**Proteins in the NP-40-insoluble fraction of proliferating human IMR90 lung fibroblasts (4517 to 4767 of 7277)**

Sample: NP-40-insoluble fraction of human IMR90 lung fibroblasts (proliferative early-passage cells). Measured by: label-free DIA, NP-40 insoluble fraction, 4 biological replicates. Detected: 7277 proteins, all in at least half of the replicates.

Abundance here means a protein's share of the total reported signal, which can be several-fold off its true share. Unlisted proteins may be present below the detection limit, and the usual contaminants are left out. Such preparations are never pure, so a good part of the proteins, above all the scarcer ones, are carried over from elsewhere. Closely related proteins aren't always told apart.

  PDXK – Pyridoxal kinase [25 ppm, known location: cytoplasm and cytosol]
  PXMP4 – Peroxisomal membrane protein 4 [25 ppm, known location: peroxisome]
  BET1L – BET1-like protein [25 ppm, known location: Golgi]
  AKT3 – RAC-gamma serine/threonine-protein kinase [25 ppm, known location: nucleus and cytoplasm]
  PCM1 – Pericentriolar material 1 [25 ppm]
  TMEM160 – Transmembrane protein 160 [25 ppm, known location: mitochondrion]
  BTBD1 – BTB/POZ domain-containing protein 1 [25 ppm, known location: cytoplasm]
  VMA12 – Vacuolar ATPase assembly protein VMA12 [25 ppm, known location: cytoplasmic vesicle and copi-coated vesicle membrane]
  RWDD2B – RWD domain-containing protein 2B [25 ppm]
  CNPY2 – Protein canopy homolog 2 [25 ppm, known location: endoplasmic reticulum]
  ASXL2 – Putative Polycomb group protein ASXL2 [25 ppm, known location: nucleus]
  POLR1G – DNA-directed RNA polymerase I subunit RPA34 [25 ppm, known location: nucleus and nucleolus]
  FOXF2 – Forkhead box protein F2 [25 ppm, known location: nucleus]
  ZNFX1 – NFX1-type zinc finger-containing protein 1 [25 ppm, known location: mitochondrion and cytoplasm]
  CRYZ – Quinone oxidoreductase [25 ppm, known location: cytoplasm]
  SLC30A5 – Proton-coupled zinc antiporter SLC30A5 [25 ppm, known location: Golgi and cytoplasmic vesicle]
  SMAD4 – Mothers against decapentaplegic homolog 4 [25 ppm, known location: cytoplasm and nucleus]
  APH1A – Gamma-secretase subunit APH-1A [24 ppm, known location: endoplasmic reticulum and Golgi]
  DNMBP – Dynamin-binding protein [24 ppm, known location: cytoplasm and Golgi]
  PARD3 – Partitioning defective 3 homolog [24 ppm, known location: cytoplasm and endomembrane system]
  GFRA1 – GDNF family receptor alpha-1 [24 ppm, known location: cell membrane and Golgi]
  GUF1 – Translation factor GUF1, mitochondrial [24 ppm, known location: mitochondrion]
  TPST2 – Protein-tyrosine sulfotransferase 2 [24 ppm, known location: Golgi]
  LONP2 – Lon protease homolog 2, peroxisomal [24 ppm, known location: peroxisome]
  UBA3 – NEDD8-activating enzyme E1 catalytic subunit [24 ppm]
  AIFM2 – Ferroptosis suppressor protein 1 [24 ppm, known location: lipid droplet and cell membrane]
  KPTN – KICSTOR complex protein kaptin [24 ppm, known location: lysosome and cell projection]
  GNA13 – Guanine nucleotide-binding protein subunit alpha-13 [24 ppm, known location: cell membrane and melanosome]
  SIRT1 – NAD-dependent protein deacetylase sirtuin-1 [24 ppm, known location: nucleus and pml body]
  BRD9 – Bromodomain-containing protein 9 [24 ppm, known location: nucleus]
  LOXL1 – Lysyl oxidase homolog 1 [24 ppm, known location: secreted and extracellular space]
  NPTX1 – Neuronal pentraxin-1 [24 ppm, known location: secreted and cytoplasmic vesicle]
  UTP3 – Something about silencing protein 10 [24 ppm, known location: nucleus and nucleolus]
  BACE1 – Beta-secretase 1 [24 ppm, known location: cell membrane and Golgi]
  CSNK1G2 – Casein kinase I isoform gamma-2 [24 ppm, known location: cytoplasm and cell cortex]
  TWF2 – Twinfilin-2 [24 ppm, known location: cytoplasm and cytoskeleton]
  MYCBP2 – E3 ubiquitin-protein ligase MYCBP2 [24 ppm, known location: nucleus and cell projection]
  CTNNAL1 – Alpha-catulin [24 ppm, known location: cytoplasm and cytoskeleton]
  CRMP1 – Dihydropyrimidinase-related protein 1 [24 ppm, known location: cytoplasm and cytoskeleton]
  SMG6 – Telomerase-binding protein EST1A [24 ppm, known location: nucleus and nucleolus]
  EVA1B – Protein eva-1 homolog B [24 ppm, found in 3 of 4, known location: membrane]
  HAL – Histidine ammonia-lyase [24 ppm]
  JMJD4 – 2-oxoglutarate and iron-dependent oxygenase JMJD4 [24 ppm, known location: cytoplasm]
  LUZP1 – Leucine zipper protein 1 [24 ppm, known location: cytoplasm and cytoskeleton]
  BCL2L13 – Bcl-2-like protein 13 [24 ppm, known location: mitochondrion and nucleus]
  SPAG9 – C-Jun-amino-terminal kinase-interacting protein 4 [24 ppm, known location: cytoplasm and perinuclear region]
  MMP2 – 72 kDa type IV collagenase [24 ppm, known location: secreted and extracellular space]
  RPS19BP1 – Active regulator of SIRT1 [24 ppm, known location: nucleus and nucleolus]
  COL4A1 – Collagen alpha-1(IV) chain [24 ppm, known location: secreted and extracellular space]
  PI4K2B – Phosphatidylinositol 4-kinase type 2-beta [24 ppm, known location: cytoplasm and cytosol]
  SGMS1 – Phosphatidylcholine:ceramide cholinephosphotransferase 1 [24 ppm, known location: Golgi]
  ZNF827 – Zinc finger protein 827 [24 ppm, known location: nucleus and chromosome]
  TAF5 – Transcription initiation factor TFIID subunit 5 [24 ppm, known location: nucleus]
  AP4B1 – AP-4 complex subunit beta-1 [24 ppm, known location: Golgi]
  TLN2 – Talin-2 [24 ppm, known location: cytoplasm and cell junction]
  UHRF2 – E3 ubiquitin-protein ligase UHRF2 [24 ppm, known location: nucleus and chromosome]
  RBM6 – RNA-binding protein 6 [24 ppm, known location: nucleus]
  CHST3 – Carbohydrate sulfotransferase 3 [24 ppm, known location: Golgi]
  OSBPL1A – Oxysterol-binding protein-related protein 1 [24 ppm, known location: late endosome]
  COQ8A – Atypical kinase COQ8A, mitochondrial [24 ppm, known location: mitochondrion]
  SLC35B3 – Adenosine 3'-phospho 5'-phosphosulfate transporter 2 [24 ppm, known location: Golgi]
  POLR3A – DNA-directed RNA polymerase III subunit RPC1 [24 ppm, known location: nucleus and cytoplasm]
  EOGT – EGF domain-specific O-linked N-acetylglucosamine transferase [24 ppm, known location: endoplasmic reticulum]
  LDAF1 – Lipid droplet assembly factor 1 [24 ppm, known location: endoplasmic reticulum and lipid droplet]
  TNS2 – Tensin-2 [24 ppm, known location: cell junction and focal adhesion]
  NSMAF – Protein FAN [24 ppm]
  ATP6V1F – V-type proton ATPase subunit F [24 ppm, known location: cytoplasmic vesicle and secretory vesicle]
  SP100 – Nuclear autoantigen Sp-100 [24 ppm, known location: nucleus and pml body]
  ZFYVE16 – Zinc finger FYVE domain-containing protein 16 [24 ppm, known location: cytoplasm and early endosome membrane]
  PIAS2 – E3 SUMO-protein ligase PIAS2 [24 ppm, known location: nucleus and pml body]
  HEG1 – Protein HEG homolog 1 [24 ppm, known location: cell membrane and cell junction]
  METTL15 – 12S rRNA N(4)-cytidine methyltransferase METTL15 [24 ppm, known location: mitochondrion]
  RALBP1 – RalA-binding protein 1 [24 ppm, known location: cell membrane and cytoplasm]
  SP110 – Sp110 nuclear body protein [24 ppm, known location: nucleus]
  METTL9 – Protein-L-histidine N-pros-methyltransferase [24 ppm, known location: endoplasmic reticulum and mitochondrion]
  ZZEF1 – Zinc finger ZZ-type and EF-hand domain-containing protein 1 [24 ppm]
  TULP3 – Tubby-related protein 3 [24 ppm, known location: nucleus and cell membrane]
  TMEM65 – Transmembrane protein 65 [24 ppm, found in 3 of 4, known location: cell membrane and mitochondrion]
  AFG1L – AFG1-like ATPase [24 ppm, known location: mitochondrion]
  NUDT16L1 – Tudor-interacting repair regulator protein [24 ppm, known location: nucleus]
  TRAPPC1 – Trafficking protein particle complex subunit 1 [24 ppm, known location: Golgi and endoplasmic reticulum]
  RASA2 – Ras GTPase-activating protein 2 [24 ppm, known location: cytoplasm and perinuclear region]
  CCPG1 – Cell cycle progression protein 1 [24 ppm, known location: cytoplasmic granule membrane]
  COL11A1 – Collagen alpha-1(XI) chain [24 ppm, known location: secreted and extracellular space]
  HAUS2 – HAUS augmin-like complex subunit 2 [24 ppm, known location: cytoplasm and cytoskeleton]
  RAD17 – Cell cycle checkpoint protein RAD17 [24 ppm]
  ZSWIM8 – Zinc finger SWIM domain-containing protein 8 [24 ppm, known location: cytoplasm and cytosol]
  PTPRS – Receptor-type tyrosine-protein phosphatase S [24 ppm, known location: cell membrane and cell projection]
  HAS2 – Hyaluronan synthase 2 [24 ppm, known location: cell membrane and endoplasmic reticulum]
  UBR2 – E3 ubiquitin-protein ligase UBR2 [23 ppm, known location: nucleus and chromosome]
  CHML – Rab proteins geranylgeranyltransferase component A 2 [23 ppm, known location: cytoplasm and cytosol]
  SLC22A17 – Solute carrier family 22 member 17 [23 ppm, found in 3 of 4, known location: cell membrane and vacuole]
  NMT1 – Glycylpeptide N-tetradecanoyltransferase 1 [23 ppm, known location: cytoplasm and cytosol]
  MAP7D3 – MAP7 domain-containing protein 3 [23 ppm, known location: cytoplasm and cytoskeleton]
  AHCYL2 – Adenosylhomocysteinase 3 [23 ppm, known location: cytoplasm and microsome]
  ARHGAP18 – Rho GTPase-activating protein 18 [23 ppm, known location: cytoplasm]
  IL17RA – Interleukin-17 receptor A [23 ppm, known location: cell membrane and secreted]
  DAB2IP – Disabled homolog 2-interacting protein [23 ppm, known location: cytoplasm and cell membrane]
  SNX1 – Sorting nexin-1 [23 ppm, known location: endosome membrane and Golgi]
  GPX4 – Phospholipid hydroperoxide glutathione peroxidase GPX4 [23 ppm, known location: mitochondrion and cytoplasm]
  FUCA2 – Plasma alpha-L-fucosidase [23 ppm, known location: secreted]
  CGAS – Cyclic GMP-AMP synthase [23 ppm, known location: nucleus and chromosome]
  MEX3B – RNA-binding protein MEX3B [23 ppm, known location: nucleus and cytoplasm]
  FBN2 – Fibrillin-2 [23 ppm, found in 3 of 4, known location: secreted and extracellular space]
  UBP1 – Upstream-binding protein 1 [23 ppm, known location: nucleus]
  BAG3 – BAG family molecular chaperone regulator 3 [23 ppm, known location: nucleus and cytoplasm]
  MTHFS – 5-formyltetrahydrofolate cyclo-ligase [23 ppm, known location: cytoplasm]
  NLRP10 – NACHT, LRR and PYD domains-containing protein 10 [23 ppm, known location: cytoplasm and cell membrane]
  PEX13 – Peroxisomal membrane protein PEX13 [23 ppm, known location: peroxisome]
  RCC2 – Protein RCC2 [23 ppm, known location: nucleus and nucleolus]
  BTRC – F-box/WD repeat-containing protein 1A [23 ppm, known location: cytoplasm and nucleus]
  SERPINE2 – Glia-derived nexin [23 ppm, known location: secreted and extracellular space]
  MECR – Enoyl-[acyl-carrier-protein] reductase, mitochondrial [23 ppm, known location: mitochondrion and cytoplasm]
  TTC13 – Tetratricopeptide repeat protein 13 [23 ppm]
  SPON2 – Spondin-2 [23 ppm, known location: secreted and extracellular space]
  ABHD6 – Monoacylglycerol lipase ABHD6 [23 ppm, known location: late endosome membrane and lysosome]
  ALDOC – Fructose-bisphosphate aldolase C [23 ppm]
  TYMS – Thymidylate synthase [23 ppm, known location: nucleus and cytoplasm]
  ICAM1 – Intercellular adhesion molecule 1 [23 ppm, known location: membrane]
  RPP40 – Ribonuclease P protein subunit p40 [23 ppm, known location: nucleus and nucleolus]
  PDCD2 – Programmed cell death protein 2 [23 ppm, known location: nucleus]
  EXT2 – Exostosin-2 [23 ppm, known location: Golgi and endoplasmic reticulum]
  PPP1R3D – Protein phosphatase 1 regulatory subunit 3D [23 ppm]
  TAF7 – Transcription initiation factor TFIID subunit 7 [23 ppm, known location: nucleus]
  NAA16 – N-alpha-acetyltransferase 16, NatA auxiliary subunit [23 ppm]
  SEC14L1 – SEC14-like protein 1 [23 ppm, known location: cytoplasm and Golgi]
  ABCB8 – Mitochondrial potassium channel ATP-binding subunit [23 ppm, known location: mitochondrion]
  CLIP1 – CAP-Gly domain-containing linker protein 1 [23 ppm, known location: cytoplasm and cytoskeleton]
  SRFBP1 – Serum response factor-binding protein 1 [23 ppm, known location: cytoplasm and perinuclear region]
  FANCD2 – Fanconi anemia group D2 protein [23 ppm, known location: nucleus]
  TMT1B – Thiol S-methyltransferase TMT1B [23 ppm, known location: endoplasmic reticulum and lipid droplet]
  ATG4B – Cysteine protease ATG4B [23 ppm, known location: cytoplasm and cytosol]
  ATP9B – Probable phospholipid-transporting ATPase IIB [23 ppm, known location: Golgi]
  USP16 – Ubiquitin carboxyl-terminal hydrolase 16 [23 ppm, known location: nucleus and cytoplasm]
  TIMP1 – Metalloproteinase inhibitor 1 [23 ppm, known location: secreted]
  LTBR – Tumor necrosis factor receptor superfamily member 3 [23 ppm, known location: membrane]
  RNF220 – E3 ubiquitin-protein ligase RNF220 [23 ppm, known location: cytoplasm and nucleus]
  KIF20B – Kinesin-like protein KIF20B [23 ppm, known location: nucleus and cytoplasm]
  ARFRP1 – ADP-ribosylation factor-related protein 1 [23 ppm, known location: Golgi]
  POM121 – Nuclear envelope pore membrane protein POM 121 [23 ppm, known location: nucleus and nuclear pore complex]
  ASMTL – Probable bifunctional dTTP/UTP pyrophosphatase/methyltransferase protein [23 ppm]
  PLA2G15 – Lysosomal phospholipase A and acyltransferase [23 ppm, found in 3 of 4, known location: lysosome and secreted]
  SPECC1 – Cytospin-B [23 ppm, known location: nucleus and membrane]
  TRAPPC10 – Trafficking protein particle complex subunit 10 [23 ppm, known location: Golgi]
  IGBP1 – Immunoglobulin-binding protein 1 [23 ppm, known location: cytoplasm]
  NR2C1 – Nuclear receptor subfamily 2 group C member 1 [23 ppm, known location: nucleus and pml body]
  GPKOW – G-patch domain and KOW motifs-containing protein [23 ppm, known location: nucleus]
  HMGXB4 – HMG domain-containing protein 4 [23 ppm, known location: nucleus]
  KIF13B – Kinesin-like protein KIF13B [23 ppm, known location: cytoplasm and cytoskeleton]
  RANBP10 – Ran-binding protein 10 [23 ppm, known location: cytoplasm and cytosol]
  BTF3L4 – Transcription factor BTF3 homolog 4 [23 ppm, found in 2 of 4]
  MRGBP – MRG/MORF4L-binding protein [23 ppm, known location: nucleus]
  KATNA1 – Katanin p60 ATPase-containing subunit A1 [23 ppm, known location: cytoplasm and midbody]
  UCKL1 – Uridine-cytidine kinase-like 1 [23 ppm, known location: cytoplasm and nucleus]
  CDCA7L – Cell division cycle-associated 7-like protein [22 ppm, known location: cytoplasm and nucleus]
  LRRC41 – Leucine-rich repeat-containing protein 41 [22 ppm]
  THAP12 – 52 kDa repressor of the inhibitor of the protein kinase [22 ppm]
  TNIP1 – TNFAIP3-interacting protein 1 [22 ppm, known location: cytoplasm and nucleus]
  CDK17 – Cyclin-dependent kinase 17 [22 ppm]
  FMNL2 – Formin-like protein 2 [22 ppm, known location: cytoplasm]
  MIDEAS – Mitotic deacetylase associated SANT domain protein [22 ppm]
  NUBP1 – Cytosolic Fe-S cluster assembly factor NUBP1 [22 ppm, known location: cytoplasm and nucleus]
  CLSTN1 – Calsyntenin-1 [22 ppm, known location: postsynaptic cell membrane and endoplasmic reticulum]
  CLK1 – Dual specificity protein kinase CLK1 [22 ppm, known location: nucleus]
  USP47 – Ubiquitin carboxyl-terminal hydrolase 47 [22 ppm, known location: cytoplasm]
  EXOSC4 – Exosome complex component RRP41 [22 ppm, known location: cytoplasm and nucleus]
  MICALL2 – MICAL-like protein 2 [22 ppm, known location: cell membrane and cell junction]
  GMDS – GDP-mannose 4,6 dehydratase [22 ppm]
  TFPI – Tissue factor pathway inhibitor [22 ppm, known location: secreted and microsome membrane]
  TANC1 – Protein TANC1 [22 ppm, known location: postsynaptic density]
  B3GNT9 – UDP-GlcNAc:betaGal beta-1,3-N-acetylglucosaminyltransferase 9 [22 ppm, known location: Golgi]
  GRPEL1 – GrpE protein homolog 1, mitochondrial [22 ppm, known location: mitochondrion]
  WIPI1 – WD repeat domain phosphoinositide-interacting protein 1 [22 ppm, known location: Golgi and endosome]
  OLFML3 – Olfactomedin-like protein 3 [22 ppm, found in 3 of 4, known location: secreted]
  GMEB2 – Glucocorticoid modulatory element-binding protein 2 [22 ppm, known location: nucleus and cytoplasm]
  JCAD – Junctional cadherin 5-associated protein [22 ppm, known location: cell junction and adherens junction]
  UBE3B – Ubiquitin-protein ligase E3B [22 ppm, known location: postsynaptic density]
  OSBP – Oxysterol-binding protein 1 [22 ppm, known location: cytoplasm and cytosol]
  ANAPC10 – Anaphase-promoting complex subunit 10 [22 ppm]
  KRAS – GTPase KRas [22 ppm, known location: cell membrane and endomembrane system]
  EPHX4 – Epoxide hydrolase 4 [22 ppm, known location: membrane]
  DPH6 – Diphthine--ammonia ligase [22 ppm]
  TANGO6 – Transport and Golgi organization protein 6 homolog [22 ppm, known location: membrane]
  SMG1 – Serine/threonine-protein kinase SMG1 [22 ppm, known location: nucleus and cytoplasm]
  MBLAC2 – Acyl-coenzyme A thioesterase MBLAC2 [22 ppm, known location: endoplasmic reticulum and cell membrane]
  RABGEF1 – Rab5 GDP/GTP exchange factor [22 ppm, known location: cytoplasm and early endosome]
  Mgu – Uroporphyrinogen-III synthase [22 ppm, known location: cytoplasm and cytosol]
  NISCH – Nischarin [22 ppm, known location: cell membrane and cytoplasm]
  ATAD3B – ATPase family AAA domain-containing protein 3B [22 ppm, known location: mitochondrion]
  ARID2 – AT-rich interactive domain-containing protein 2 [22 ppm, known location: nucleus]
  AIDA – Axin interactor, dorsalization-associated protein [22 ppm]
  MOSPD2 – Motile sperm domain-containing protein 2 [22 ppm, known location: endoplasmic reticulum]
  CARNMT1 – Carnosine N-methyltransferase [22 ppm, known location: cytoplasm and cytosol]
  PRKAR1B – cAMP-dependent protein kinase type I-beta regulatory subunit [22 ppm, known location: cell membrane]
  PTPN2 – Tyrosine-protein phosphatase non-receptor type 2 [22 ppm, known location: endoplasmic reticulum and nucleus]
  DGAT1 – Diacylglycerol O-acyltransferase 1 [22 ppm, known location: endoplasmic reticulum]
  ZNF24 – Zinc finger protein 24 [22 ppm, known location: nucleus]
  SIRT6 – NAD-dependent protein deacylase sirtuin-6 [22 ppm, known location: nucleus and chromosome]
  RSF1 – Remodeling and spacing factor 1 [22 ppm, known location: nucleus]
  WDR7 – WD repeat-containing protein 7 [22 ppm]
  TTPAL – Alpha-tocopherol transfer protein-like [22 ppm]
  PARP12 – Protein mono-ADP-ribosyltransferase PARP12 [22 ppm, known location: nucleus and Golgi]
  PEX6 – Peroxisomal ATPase PEX6 [22 ppm, known location: cytoplasm and cytosol]
  CRABP2 – Cellular retinoic acid-binding protein 2 [22 ppm, known location: cytoplasm and endoplasmic reticulum]
  PIP4K2A – Phosphatidylinositol 5-phosphate 4-kinase type-2 alpha [22 ppm, known location: cell membrane and nucleus]
  PATL1 – Protein PAT1 homolog 1 [22 ppm, known location: cytoplasm and p-body]
  ABHD11 – sn-1-specific diacylglycerol lipase ABHD11 [22 ppm, known location: mitochondrion]
  DMAC1 – Distal membrane-arm assembly complex protein 1 [22 ppm, known location: mitochondrion]
  EPS15L1 – Epidermal growth factor receptor substrate 15-like 1 [22 ppm, known location: cell membrane and nucleus]
  RIC1 – Guanine nucleotide exchange factor subunit RIC1 [22 ppm, known location: cytoplasm and cytosol]
  DUS3L – tRNA-dihydrouridine(47) synthase [NAD(P)(+)]-like [22 ppm]
  AGO1 – Protein argonaute-1 [22 ppm, known location: cytoplasm and p-body]
  DYNC2I2 – Cytoplasmic dynein 2 intermediate chain 2 [22 ppm, known location: cytoplasm and cytoskeleton]
  AP5Z1 – AP-5 complex subunit zeta-1 [22 ppm, known location: cytoplasm and nucleus]
  KDSR – 3-ketodihydrosphingosine reductase [22 ppm, known location: endoplasmic reticulum]
  CDK5RAP1 – Mitochondrial tRNA methylthiotransferase CDK5RAP1 [22 ppm, known location: mitochondrion]
  RPUSD3 – Mitochondrial mRNA pseudouridine synthase RPUSD3 [22 ppm, known location: mitochondrion]
  YEATS4 – YEATS domain-containing protein 4 [22 ppm, known location: nucleus]
  AUH – Methylglutaconyl-CoA hydratase, mitochondrial [22 ppm, known location: mitochondrion]
  RGS20 – Regulator of G-protein signaling 20 [22 ppm, known location: membrane and nucleus]
  MBOAT2 – Membrane-bound glycerophospholipid O-acyltransferase 2 [21 ppm, known location: endoplasmic reticulum]
  INPP5F – Phosphatidylinositide phosphatase SAC2 [21 ppm, known location: membrane and clathrin-coated pit]
  PHF1 – PHD finger protein 1 [21 ppm, known location: nucleus and cytoplasm]
  WDFY2 – WD repeat and FYVE domain-containing protein 2 [21 ppm, known location: endosome and early endosome]
  SAMD9 – Sterile alpha motif domain-containing protein 9 [21 ppm, known location: cytoplasm]
  ANKZF1 – tRNA endonuclease ANKZF1 [21 ppm, known location: cytoplasm]
  BICD2 – Protein bicaudal D homolog 2 [21 ppm, known location: Golgi and cytoplasm]
  MTRES1 – Mitochondrial transcription rescue factor 1 [21 ppm, found in 3 of 4]
  PEX10 – Peroxisome biogenesis factor 10 [21 ppm, known location: peroxisome]
  TAF3 – Transcription initiation factor TFIID subunit 3 [21 ppm, known location: nucleus]
  CFAP410 – Cilia- and flagella-associated protein 410 [21 ppm, known location: mitochondrion and cytoplasm]
  KNL1 – Outer kinetochore KNL1 complex subunit KNL1 [21 ppm, known location: nucleus and chromosome]
  TPRN – Taperin [21 ppm, known location: cell projection and stereocilium]
  RASAL2 – Ras GTPase-activating protein nGAP [21 ppm]
  PCYOX1L – Prenylcysteine oxidase 1-like [21 ppm, known location: secreted]
  AK3 – GTP:AMP phosphotransferase AK3, mitochondrial [21 ppm, known location: mitochondrion]
  MLLT11 – Protein AF1q [21 ppm, known location: nucleus and cytoplasm]
  PREX1 – Phosphatidylinositol 3,4,5-trisphosphate-dependent Rac exchanger 1 protein [21 ppm, known location: cytoplasm and cytosol]
  IGF1R – Insulin-like growth factor 1 receptor [21 ppm, known location: cell membrane]
  NELFA – Negative elongation factor A [21 ppm, known location: nucleus]
  TIMMDC1 – Complex I assembly factor TIMMDC1, mitochondrial [21 ppm, known location: mitochondrion]
  TTL – Tubulin--tyrosine ligase [21 ppm]
  RAB24 – Ras-related protein Rab-24 [21 ppm, known location: cytoplasm and cytosol]
  DPYD – Dihydropyrimidine dehydrogenase [NADP(+)] [21 ppm, known location: cytoplasm]
  ARHGAP23 – Rho GTPase-activating protein 23 [21 ppm]
  PAM – Peptidyl-glycine alpha-amidating monooxygenase [21 ppm, known location: cytoplasmic vesicle and secretory vesicle membrane]
  POLR3F – DNA-directed RNA polymerase III subunit RPC6 [21 ppm, known location: nucleus]
  MXRA7 – Matrix-remodeling-associated protein 7 [21 ppm, known location: membrane]
  ZNF148 – Zinc finger protein 148 [21 ppm, known location: nucleus]
  DSG2 – Desmoglein-2 [21 ppm, known location: cell membrane and cell junction]
  TSC22D4 – TSC22 domain family protein 4 [21 ppm, known location: nucleus and cytoplasm]